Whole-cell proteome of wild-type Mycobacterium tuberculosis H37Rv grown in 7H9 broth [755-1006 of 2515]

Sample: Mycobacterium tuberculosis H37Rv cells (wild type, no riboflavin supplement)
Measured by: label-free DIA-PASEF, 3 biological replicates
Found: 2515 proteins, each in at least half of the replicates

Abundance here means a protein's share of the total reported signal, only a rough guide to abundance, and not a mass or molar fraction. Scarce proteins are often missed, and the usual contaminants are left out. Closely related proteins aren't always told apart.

{"id": "Rv3519", "protein_name": "Unknown protein", "amount (%)": 0.032}
{"id": "hsaA", "protein_name": "Flavin-dependent monooxygenase, oxygenase subunit HsaA", "amount (%)": 0.032}
{"id": "cyp126", "protein_name": "Putative cytochrome P450 126", "amount (%)": 0.032}
{"id": "Rv0308", "protein_name": "Probable conserved integral membrane protein", "amount (%)": 0.032}
{"id": "dapB", "protein_name": "4-hydroxy-tetrahydrodipicolinate reductase", "amount (%)": 0.032}
{"id": "Rv1360", "protein_name": "Uncharacterized protein Rv1360", "amount (%)": 0.032}
{"id": "eis", "protein_name": "N-acetyltransferase Eis", "amount (%)": 0.032}
{"id": "mmpL4", "protein_name": "Siderophore exporter MmpL4", "amount (%)": 0.032}
{"id": "Rv0500A", "protein_name": "Putative DNA-binding protein Rv0500A", "amount (%)": 0.032}
{"id": "rplY", "protein_name": "Large ribosomal subunit protein bL25", "amount (%)": 0.032}
{"id": "alkA", "protein_name": "Probable bifunctional transcriptional activator/DNA repair enzyme AlkA", "amount (%)": 0.032}
{"id": "accD4", "protein_name": "Biotin-dependent long chain acyl-coenzyme A carboxylase beta4 subunit", "amount (%)": 0.032}
{"id": "fadD12", "protein_name": "Possible long-chain-fatty-acid--CoA ligase FadD12 (fatty-acid-CoA synthetase) (fatty-acid-CoA synthase)", "amount (%)": 0.032}
{"id": "thiC", "protein_name": "Phosphomethylpyrimidine synthase", "amount (%)": 0.032}
{"id": "Rv2510c", "protein_name": "Conserved protein", "amount (%)": 0.032}
{"id": "eccC2", "protein_name": "ESX conserved component EccC2. ESX-2 type VII secretion system protein. Possible membrane protein.", "amount (%)": 0.032}
{"id": "Rv1993c", "protein_name": "Uncharacterized protein Rv1993c", "amount (%)": 0.031}
{"id": "Rv0272c", "protein_name": "Unknown protein", "amount (%)": 0.031}
{"id": "ricR", "protein_name": "Copper-sensing transcriptional repressor RicR", "amount (%)": 0.031}
{"id": "choD", "protein_name": "Cholesterol oxidase", "amount (%)": 0.031}
{"id": "oppD", "protein_name": "Oligopeptide transport ATP-binding protein OppD", "amount (%)": 0.031}
{"id": "Rv1257c", "protein_name": "Probable oxidoreductase", "amount (%)": 0.031}
{"id": "lipD", "protein_name": "Probable lipase LipD", "amount (%)": 0.031}
{"id": "Rv1109c", "protein_name": "Uncharacterized protein Rv1109c", "amount (%)": 0.031}
{"id": "Rv2895c", "protein_name": "Uncharacterized protein Rv2895c", "amount (%)": 0.031}
{"id": "glmM", "protein_name": "Phosphoglucosamine mutase", "amount (%)": 0.031}
{"id": "nuoF", "protein_name": "NADH-quinone oxidoreductase subunit F", "amount (%)": 0.031}
{"id": "ligD", "protein_name": "Multifunctional non-homologous end joining DNA repair protein LigD", "amount (%)": 0.031}
{"id": "cobT", "protein_name": "Nicotinate-nucleotide--dimethylbenzimidazole phosphoribosyltransferase", "amount (%)": 0.031}
{"id": "hisN", "protein_name": "Histidinol-phosphatase", "amount (%)": 0.031}
{"id": "Rv3693", "protein_name": "Possible conserved membrane protein", "amount (%)": 0.031}
{"id": "Rv1265", "protein_name": "Uncharacterized protein Rv1265", "amount (%)": 0.031}
{"id": "Rv2629", "protein_name": "Uncharacterized protein Rv2629", "amount (%)": 0.031}
{"id": "lat", "protein_name": "L-lysine-epsilon aminotransferase", "amount (%)": 0.031}
{"id": "Rv2315c", "protein_name": "Conserved protein", "amount (%)": 0.031}
{"id": "cmaA1", "protein_name": "Cyclopropane mycolic acid synthase 1", "amount (%)": 0.031}
{"id": "Rv1780", "protein_name": "Conserved protein", "amount (%)": 0.03}
{"id": "arcA", "protein_name": "Arginine deiminase", "amount (%)": 0.03}
{"id": "embB", "protein_name": "Probable arabinosyltransferase B", "amount (%)": 0.03}
{"id": "mshB", "protein_name": "1D-myo-inositol 2-acetamido-2-deoxy-alpha-D-glucopyranoside deacetylase", "amount (%)": 0.03}
{"id": "fhaB", "protein_name": "FHA domain-containing protein FhaB", "amount (%)": 0.03}
{"id": "Rv2887", "protein_name": "HTH-type transcriptional repressor Rv2887", "amount (%)": 0.03}
{"id": "hisD", "protein_name": "Histidinol dehydrogenase", "amount (%)": 0.03}
{"id": "Rv3168", "protein_name": "Putative aminoglycoside phosphotransferase", "amount (%)": 0.03}
{"id": "Rv3695", "protein_name": "Possible conserved membrane protein", "amount (%)": 0.03}
{"id": "ligB", "protein_name": "DNA ligase B", "amount (%)": 0.03}
{"id": "Rv0825c", "protein_name": "Conserved protein", "amount (%)": 0.03}
{"id": "Rv1498A", "protein_name": "Conserved protein", "amount (%)": 0.03}
{"id": "Rv1220c", "protein_name": "Probable O-methyltransferase Rv1220c", "amount (%)": 0.03}
{"id": "Rv2696c", "protein_name": "Conserved alanine and glycine and valine rich protein", "amount (%)": 0.03}
{"id": "Rv3767c", "protein_name": "Putative S-adenosyl-L-methionine-dependent methyltransferase Rv3767c", "amount (%)": 0.03}
{"id": "Rv0439c", "protein_name": "Probable dehydrogenase/reductase", "amount (%)": 0.03}
{"id": "oplA", "protein_name": "Probable 5-oxoprolinase OplA (5-oxo-L-prolinase) (pyroglutamase) (5-OPASE)", "amount (%)": 0.03}
{"id": "rskA", "protein_name": "Anti-sigma-K factor RskA", "amount (%)": 0.03}
{"id": "chdC", "protein_name": "Coproheme decarboxylase", "amount (%)": 0.03}
{"id": "Rv0502", "protein_name": "Uncharacterized protein Rv0502", "amount (%)": 0.03}
{"id": "amiA2", "protein_name": "Putative amidase AmiA2", "amount (%)": 0.03}
{"id": "Rv0530A", "protein_name": "Conserved protein", "amount (%)": 0.03}
{"id": "guaB3", "protein_name": "Uncharacterized oxidoreductase Rv3410c", "amount (%)": 0.03}
{"id": "mtcA1", "protein_name": "Beta-carbonic anhydrase 1", "amount (%)": 0.029}
{"id": "cysNC", "protein_name": "Bifunctional enzyme CysN/CysC", "amount (%)": 0.029}
{"id": "aroA", "protein_name": "3-phosphoshikimate 1-carboxyvinyltransferase", "amount (%)": 0.029}
{"id": "Rv0145", "protein_name": "Putative S-adenosyl-L-methionine-dependent methyltransferase Rv0145", "amount (%)": 0.029}
{"id": "lipG", "protein_name": "Probable lipase/esterase LipG", "amount (%)": 0.029}
{"id": "lprB", "protein_name": "Putative lipoprotein LprB", "amount (%)": 0.029}
{"id": "fadB5", "protein_name": "Possible oxidoreductase FadB5", "amount (%)": 0.029}
{"id": "glpD2", "protein_name": "Glycerol-3-phosphate dehydrogenase 2", "amount (%)": 0.029}
{"id": "Rv0331", "protein_name": "Possible dehydrogenase/reductase", "amount (%)": 0.029}
{"id": "coaE", "protein_name": "Dephospho-CoA kinase", "amount (%)": 0.029}
{"id": "pbpA", "protein_name": "Peptidoglycan D,D-transpeptidase PbpA", "amount (%)": 0.029}
{"id": "glpX", "protein_name": "Fructose-1,6-bisphosphatase class 2", "amount (%)": 0.029}
{"id": "Rv2258c", "protein_name": "S-adenosylmethionine-dependent methyltransferase Rv2258c", "amount (%)": 0.029}
{"id": "mscR", "protein_name": "S-nitrosomycothiol reductase MscR", "amount (%)": 0.029}
{"id": "prrB", "protein_name": "Sensor-type histidine kinase PrrB", "amount (%)": 0.029}
{"id": "pks6", "protein_name": "Probable membrane bound polyketide synthase Pks6", "amount (%)": 0.029}
{"id": "moaC2", "protein_name": "Cyclic pyranopterin monophosphate synthase 2", "amount (%)": 0.029}
{"id": "eccD1", "protein_name": "ESX-1 secretion system protein EccD1", "amount (%)": 0.029}
{"id": "fadD14", "protein_name": "Probable medium chain fatty-acid-CoA ligase FadD14 (fatty-acid-CoA synthetase) (fatty-acid-CoA synthase)", "amount (%)": 0.029}
{"id": "ribD", "protein_name": "Riboflavin biosynthesis protein RibD", "amount (%)": 0.029}
{"id": "lpqE", "protein_name": "Putative lipoprotein LpqE", "amount (%)": 0.029}
{"id": "lipE", "protein_name": "Probable lipase LipE", "amount (%)": 0.028}
{"id": "fadD23", "protein_name": "Long-chain-fatty-acid--AMP ligase FadD23", "amount (%)": 0.028}
{"id": "Rv2297", "protein_name": "Uncharacterized protein Rv2297", "amount (%)": 0.028}
{"id": "Rv0538", "protein_name": "Possible conserved membrane protein", "amount (%)": 0.028}
{"id": "Rv0925c", "protein_name": "Conserved protein", "amount (%)": 0.028}
{"id": "csm6", "protein_name": "CRISPR system endoribonuclease Csm6", "amount (%)": 0.028}
{"id": "Rv3213c", "protein_name": "Possible SOJ/para-related protein", "amount (%)": 0.028}
{"id": "efp", "protein_name": "Elongation factor P", "amount (%)": 0.028}
{"id": "Rv1231c", "protein_name": "Probable membrane protein", "amount (%)": 0.028}
{"id": "sigB", "protein_name": "RNA polymerase sigma factor SigB", "amount (%)": 0.028}
{"id": "Rv0504c", "protein_name": "UPF0336 protein Rv0504c", "amount (%)": 0.028}
{"id": "dapC", "protein_name": "Probable N-succinyldiaminopimelate aminotransferase DapC", "amount (%)": 0.028}
{"id": "dosT", "protein_name": "Oxygen sensor histidine kinase response regulator DosT", "amount (%)": 0.028}
{"id": "accD2", "protein_name": "Probable biotin-dependent acyl-coenzyme A carboxylase beta2 subunit", "amount (%)": 0.028}
{"id": "Rv3058c", "protein_name": "Possible transcriptional regulatory protein (probably TetR-family)", "amount (%)": 0.028}
{"id": "dprE1", "protein_name": "Decaprenylphosphoryl-beta-D-ribose oxidase", "amount (%)": 0.028}
{"id": "Rv0531", "protein_name": "Possible conserved membrane protein", "amount (%)": 0.028}
{"id": "hisG", "protein_name": "ATP phosphoribosyltransferase", "amount (%)": 0.028}
{"id": "Rv1112", "protein_name": "Probable GTP binding protein", "amount (%)": 0.028}
{"id": "devR", "protein_name": "DNA-binding transcriptional activator DevR/DosR", "amount (%)": 0.028}
{"id": "fmt", "protein_name": "Methionyl-tRNA formyltransferase", "amount (%)": 0.028}
{"id": "ppsD", "protein_name": "Phenolphthiocerol/phthiocerol polyketide synthase subunit D", "amount (%)": 0.028}
{"id": "menD", "protein_name": "2-succinyl-5-enolpyruvyl-6-hydroxy-3-cyclohexene-1-carboxylate synthase", "amount (%)": 0.028}
{"id": "gcvP", "protein_name": "Probable glycine dehydrogenase (decarboxylating)", "amount (%)": 0.028}
{"id": "atsA", "protein_name": "Possible arylsulfatase AtsA (aryl-sulfate sulphohydrolase) (arylsulphatase)", "amount (%)": 0.028}
{"id": "rocA", "protein_name": "Probable pyrroline-5-carboxylate dehydrogenase RocA", "amount (%)": 0.028}
{"id": "gabD1", "protein_name": "Succinate-semialdehyde dehydrogenase [NADP(+)] 1", "amount (%)": 0.027}
{"id": "pcnA", "protein_name": "Probable poly(A) polymerase PcnA (polynucleotide adenylyltransferase) (NTP polymerase) (RNA adenylating enzyme) (poly(A) polymerase)", "amount (%)": 0.027}
{"id": "fadD22", "protein_name": "p-hydroxybenzoic acid--AMP ligase FadD22", "amount (%)": 0.027}
{"id": "oxyS", "protein_name": "Oxidative stress response regulatory protein OxyS", "amount (%)": 0.027}
{"id": "ephF", "protein_name": "Possible epoxide hydrolase EphF (epoxide hydratase) (arene-oxide hydratase)", "amount (%)": 0.027}
{"id": "Rv3093c", "protein_name": "Hypothetical oxidoreductase", "amount (%)": 0.027}
{"id": "Rv2473", "protein_name": "Possible alanine and proline rich membrane protein", "amount (%)": 0.027}
{"id": "cyp140", "protein_name": "Putative cytochrome P450 140", "amount (%)": 0.027}
{"id": "Rv0068", "protein_name": "Probable oxidoreductase", "amount (%)": 0.027}
{"id": "ppk", "protein_name": "Polyphosphate kinase", "amount (%)": 0.027}
{"id": "Rv0072", "protein_name": "Uncharacterized ABC transporter permease Rv0072", "amount (%)": 0.027}
{"id": "Rv0513", "protein_name": "Possible conserved transmembrane protein", "amount (%)": 0.027}
{"id": "fadA5", "protein_name": "Steroid 3-ketoacyl-CoA thiolase", "amount (%)": 0.027}
{"id": "Rv3718c", "protein_name": "Conserved protein", "amount (%)": 0.027}
{"id": "Rv3777", "protein_name": "Probable oxidoreductase", "amount (%)": 0.027}
{"id": "lipV", "protein_name": "Lipase LipV", "amount (%)": 0.027}
{"id": "amiB2", "protein_name": "Putative amidase AmiB2", "amount (%)": 0.027}
{"id": "fadD1", "protein_name": "Possible fatty-acid-CoA ligase FadD1 (fatty-acid-CoA synthetase) (fatty-acid-CoA synthase)", "amount (%)": 0.027}
{"id": "Rv1523", "protein_name": "Probable methyltransferase", "amount (%)": 0.027}
{"id": "cut6", "protein_name": "Carboxylesterase/lipase Culp6", "amount (%)": 0.027}
{"id": "Rv2425c", "protein_name": "VWA domain-containing protein", "amount (%)": 0.027}
{"id": "fadE7", "protein_name": "Acyl-CoA dehydrogenase FadE7", "amount (%)": 0.027}
{"id": "Rv3627c", "protein_name": "Carboxypeptidase Rv3627c", "amount (%)": 0.027}
{"id": "dut", "protein_name": "Deoxyuridine 5'-triphosphate nucleotidohydrolase", "amount (%)": 0.027}
{"id": "PPE3", "protein_name": "Uncharacterized PPE family protein PPE3", "amount (%)": 0.027}
{"id": "Rv1513", "protein_name": "Conserved protein", "amount (%)": 0.027}
{"id": "espG1", "protein_name": "ESX-1 secretion-associated protein EspG1", "amount (%)": 0.027}
{"id": "fadD19", "protein_name": "Medium/long-chain-fatty-acid--CoA/3-oxocholest-4-en-26-oate--CoA ligase", "amount (%)": 0.026}
{"id": "Rv3075c", "protein_name": "Conserved protein", "amount (%)": 0.026}
{"id": "echA9", "protein_name": "Possible enoyl-CoA hydratase EchA9 (enoyl hydrase) (unsaturated acyl-CoA hydratase) (crotonase)", "amount (%)": 0.026}
{"id": "Rv1977", "protein_name": "Conserved protein", "amount (%)": 0.026}
{"id": "Rv2073c", "protein_name": "Uncharacterized oxidoreductase Rv2073c", "amount (%)": 0.026}
{"id": "glpQ2", "protein_name": "Probable glycerophosphodiester phosphodiesterase 2", "amount (%)": 0.026}
{"id": "pheS", "protein_name": "Phenylalanine--tRNA ligase alpha subunit", "amount (%)": 0.026}
{"id": "secF", "protein_name": "Protein translocase subunit SecF", "amount (%)": 0.026}
{"id": "murD", "protein_name": "UDP-N-acetylmuramoylalanine--D-glutamate ligase", "amount (%)": 0.026}
{"id": "Rv0635", "protein_name": "UPF0336 protein Rv0635", "amount (%)": 0.026}
{"id": "carD", "protein_name": "RNA polymerase-binding transcription factor CarD", "amount (%)": 0.026}
{"id": "Rv1188", "protein_name": "Probable proline dehydrogenase", "amount (%)": 0.026}
{"id": "disA", "protein_name": "DNA integrity scanning protein DisA", "amount (%)": 0.026}
{"id": "thrB", "protein_name": "Homoserine kinase", "amount (%)": 0.026}
{"id": "pstB1", "protein_name": "Phosphate import ATP-binding protein PstB 1", "amount (%)": 0.026}
{"id": "plsC", "protein_name": "", "amount (%)": 0.026}
{"id": "mcr", "protein_name": "Alpha-methylacyl-CoA racemase", "amount (%)": 0.026}
{"id": "Rv1363c", "protein_name": "Uncharacterized protein Rv1363c", "amount (%)": 0.026}
{"id": "Rv1558", "protein_name": "F420H(2)-dependent quinone reductase Rv1558", "amount (%)": 0.026}
{"id": "ctpI", "protein_name": "Probable cation-transporting ATPase I", "amount (%)": 0.026}
{"id": "alkB", "protein_name": "", "amount (%)": 0.026}
{"id": "echA2", "protein_name": "enoyl-CoA hydratase EchA2 (enoyl hydrase) (unsaturated acyl-CoA hydratase) (crotonase)", "amount (%)": 0.026}
{"id": "fecB", "protein_name": "Probable FEIII-dicitrate-binding periplasmic lipoprotein FecB", "amount (%)": 0.026}
{"id": "aofH", "protein_name": "Putative flavin-containing monoamine oxidase AofH", "amount (%)": 0.026}
{"id": "ahpD", "protein_name": "Alkyl hydroperoxide reductase AhpD", "amount (%)": 0.026}
{"id": "Rv0390", "protein_name": "Conserved protein", "amount (%)": 0.026}
{"id": "Rv2409c", "protein_name": "Conserved protein", "amount (%)": 0.026}
{"id": "Rv1461", "protein_name": "Iron-sulfur cluster assembly SufBD family protein Rv1461", "amount (%)": 0.026}
{"id": "sigH", "protein_name": "ECF RNA polymerase sigma factor SigH", "amount (%)": 0.026}
{"id": "echA14", "protein_name": "Probable enoyl-CoA hydratase EchA14", "amount (%)": 0.026}
{"id": "glnB", "protein_name": "Nitrogen regulatory protein P-II", "amount (%)": 0.026}
{"id": "purD", "protein_name": "Phosphoribosylamine--glycine ligase", "amount (%)": 0.026}
{"id": "lppM", "protein_name": "Protein LppM", "amount (%)": 0.026}
{"id": "Rv2993c", "protein_name": "Protein Rv2993c", "amount (%)": 0.026}
{"id": "Rv2751", "protein_name": "Conserved protein", "amount (%)": 0.025}
{"id": "Rv3726", "protein_name": "Possible dehydrogenase", "amount (%)": 0.025}
{"id": "fabH", "protein_name": "Mycobacterial beta-ketoacyl-[acyl-carrier-protein] synthase III", "amount (%)": 0.025}
{"id": "Rv2285", "protein_name": "Putative diacyglycerol O-acyltransferase Rv2285", "amount (%)": 0.025}
{"id": "trpD", "protein_name": "Anthranilate phosphoribosyltransferase", "amount (%)": 0.025}
{"id": "otsA", "protein_name": "Trehalose-6-phosphate synthase", "amount (%)": 0.025}
{"id": "Rv3134c", "protein_name": "Universal stress protein Rv3134c", "amount (%)": 0.025}
{"id": "xthA", "protein_name": "Probable exodeoxyribonuclease III protein XthA (exonuclease III) (EXO III) (AP endonuclease VI)", "amount (%)": 0.025}
{"id": "Rv3218", "protein_name": "Conserved protein", "amount (%)": 0.025}
{"id": "mce4C", "protein_name": "Mce-family protein Mce4C", "amount (%)": 0.025}
{"id": "lpqB", "protein_name": "Lipoprotein LpqB", "amount (%)": 0.025}
{"id": "egtC", "protein_name": "Gamma-glutamyl-hercynylcysteine sulfoxide hydrolase", "amount (%)": 0.025}
{"id": "pafC", "protein_name": "Protein PafC", "amount (%)": 0.025}
{"id": "pdtaS", "protein_name": "Sensor histidine kinase PdtaS", "amount (%)": 0.025}
{"id": "Rv2613c", "protein_name": "AP-4-A phosphorylase", "amount (%)": 0.025}
{"id": "ureC", "protein_name": "Urease subunit alpha", "amount (%)": 0.025}
{"id": "rmlC", "protein_name": "dTDP-4-dehydrorhamnose 3,5-epimerase", "amount (%)": 0.025}
{"id": "amiA1", "protein_name": "Possible N-acyl-L-amino acid amidohydrolase AmiA1 (N-acyl-L-amino acid aminohydrolase)", "amount (%)": 0.025}
{"id": "Rv1812c", "protein_name": "NADH dehydrogenase-like protein Rv1812c", "amount (%)": 0.025}
{"id": "XPB", "protein_name": "DNA 3'-5' helicase XPB", "amount (%)": 0.025}
{"id": "argB", "protein_name": "Acetylglutamate kinase", "amount (%)": 0.025}
{"id": "galE1", "protein_name": "UDP-glucose 4-epimerase", "amount (%)": 0.025}
{"id": "Rv2859c", "protein_name": "Putative glutamine amidotransferase Rv2859c", "amount (%)": 0.025}
{"id": "Rv2529", "protein_name": "Hypothetical protein", "amount (%)": 0.025}
{"id": "Rv1566c", "protein_name": "Possible Inv protein", "amount (%)": 0.025}
{"id": "Rv3041c", "protein_name": "Probable conserved ATP-binding protein ABC transporter", "amount (%)": 0.025}
{"id": "ung", "protein_name": "Uracil-DNA glycosylase", "amount (%)": 0.025}
{"id": "Rv1056", "protein_name": "Conserved protein", "amount (%)": 0.025}
{"id": "nrdR", "protein_name": "Transcriptional repressor NrdR", "amount (%)": 0.025}
{"id": "atsB", "protein_name": "Probable arylsulfatase AtsB (aryl-sulfate sulphohydrolase) (sulfatase)", "amount (%)": 0.025}
{"id": "ppnK", "protein_name": "NAD kinase", "amount (%)": 0.025}
{"id": "purK", "protein_name": "N5-carboxyaminoimidazole ribonucleotide synthase", "amount (%)": 0.025}
{"id": "lppY", "protein_name": "Probable conserved lipoprotein LppY", "amount (%)": 0.025}
{"id": "mce4A", "protein_name": "Mce-family protein Mce4A", "amount (%)": 0.025}
{"id": "pra", "protein_name": "Proline-rich antigen homolog", "amount (%)": 0.025}
{"id": "Rv3104c", "protein_name": "Possible conserved transmembrane protein", "amount (%)": 0.025}
{"id": "stf0", "protein_name": "Trehalose 2-sulfotransferase", "amount (%)": 0.025}
{"id": "Rv3256c", "protein_name": "Conserved protein", "amount (%)": 0.025}
{"id": "sodC", "protein_name": "Superoxide dismutase [Cu-Zn]", "amount (%)": 0.024}
{"id": "Rv1498c", "protein_name": "Uncharacterised methyltransferase Rv1498c", "amount (%)": 0.024}
{"id": "Rv2509", "protein_name": "Probable short-chain type dehydrogenase/reductase", "amount (%)": 0.024}
{"id": "cydC", "protein_name": "Probable 'component linked with the assembly of cytochrome' transport transmembrane ATP-binding protein ABC transporter CydC", "amount (%)": 0.024}
{"id": "Rv2326c", "protein_name": "Uncharacterized ABC transporter ATP-binding protein Rv2326c", "amount (%)": 0.024}
{"id": "ansA", "protein_name": "L-asparaginase", "amount (%)": 0.024}
{"id": "fbiB", "protein_name": "Bifunctional F420 biosynthesis protein FbiB", "amount (%)": 0.024}
{"id": "mhuD", "protein_name": "Heme oxygenase (mycobilin-producing)", "amount (%)": 0.024}
{"id": "Rv0149", "protein_name": "Possible quinone oxidoreductase (NADPH:quinone oxidoreductase) (zeta-crystallin)", "amount (%)": 0.024}
{"id": "asnB", "protein_name": "Putative asparagine synthetase [glutamine-hydrolyzing]", "amount (%)": 0.024}
{"id": "prfA", "protein_name": "Peptide chain release factor 1", "amount (%)": 0.024}
{"id": "cysH", "protein_name": "Adenosine 5'-phosphosulfate reductase", "amount (%)": 0.024}
{"id": "Rv0443", "protein_name": "Conserved protein", "amount (%)": 0.024}
{"id": "Rv1191", "protein_name": "Conserved protein", "amount (%)": 0.024}
{"id": "pat", "protein_name": "Aromatic amino acid aminotransferase", "amount (%)": 0.024}
{"id": "gltD", "protein_name": "Glutamate synthase [NADPH] small chain", "amount (%)": 0.024}
{"id": "Rv2047c", "protein_name": "Uncharacterized protein Rv2047c", "amount (%)": 0.024}
{"id": "pknI", "protein_name": "Serine/threonine-protein kinase PknI", "amount (%)": 0.024}
{"id": "Rv0906", "protein_name": "Uncharacterized protein Rv0906", "amount (%)": 0.024}
{"id": "lipJ", "protein_name": "Bifunctional lipase/adenylate cyclase LipJ", "amount (%)": 0.024}
{"id": "argH", "protein_name": "Argininosuccinate lyase", "amount (%)": 0.024}
{"id": "obg", "protein_name": "GTPase Obg", "amount (%)": 0.024}
{"id": "plsB", "protein_name": "Glycerol-3-phosphate acyltransferase", "amount (%)": 0.024}
{"id": "korB", "protein_name": "2-oxoglutarate oxidoreductase subunit KorB", "amount (%)": 0.024}
{"id": "cyp125", "protein_name": "Steroid C26-monooxygenase", "amount (%)": 0.024}
{"id": "Rv1140", "protein_name": "Probable integral membrane protein", "amount (%)": 0.024}
{"id": "Rv0484c", "protein_name": "Uncharacterized oxidoreductase Rv0484c", "amount (%)": 0.024}
{"id": "Rv1367c", "protein_name": "Protein Rv1367c", "amount (%)": 0.024}
{"id": "Rv3479", "protein_name": "Uncharacterized membrane protein Rv3479", "amount (%)": 0.024}
{"id": "cyp142", "protein_name": "Steroid C26-monooxygenase", "amount (%)": 0.024}
{"id": "pepD", "protein_name": "Serine protease PepD", "amount (%)": 0.024}
{"id": "Rv0769", "protein_name": "Uncharacterized oxidoreductase Rv0769", "amount (%)": 0.024}
{"id": "Rv3369", "protein_name": "Conserved protein", "amount (%)": 0.024}
{"id": "ppsB", "protein_name": "Phenolphthiocerol/phthiocerol polyketide synthase subunit B", "amount (%)": 0.024}
{"id": "aldA", "protein_name": "Probable aldehyde dehydrogenase NAD dependent AldA (aldehyde dehydrogenase", "amount (%)": 0.023}
{"id": "ephC", "protein_name": "Probable epoxide hydrolase EphC (epoxide hydratase)", "amount (%)": 0.023}
{"id": "arfA", "protein_name": "Peptidoglycan-binding protein ArfA", "amount (%)": 0.023}
{"id": "dxs", "protein_name": "1-deoxy-D-xylulose-5-phosphate synthase", "amount (%)": 0.023}
{"id": "espK", "protein_name": "ESX-1 secretion-associated protein EspK", "amount (%)": 0.023}
{"id": "mce4D", "protein_name": "Mce-family protein Mce4D", "amount (%)": 0.023}
{"id": "fabD", "protein_name": "Malonyl CoA-acyl carrier protein transacylase", "amount (%)": 0.023}
{"id": "tesB2", "protein_name": "Probable acyl-CoA thioesterase II TesB2 (TEII)", "amount (%)": 0.023}
{"id": "lipI", "protein_name": "Esterase LipI", "amount (%)": 0.023}
{"id": "ribE", "protein_name": "Riboflavin synthase", "amount (%)": 0.023}
{"id": "Rv0712", "protein_name": "Formylglycine-generating enzyme", "amount (%)": 0.023}
{"id": "Rv2531c", "protein_name": "Probable amino acid decarboxylase", "amount (%)": 0.023}
{"id": "Rv1508c", "protein_name": "Probable membrane protein", "amount (%)": 0.023}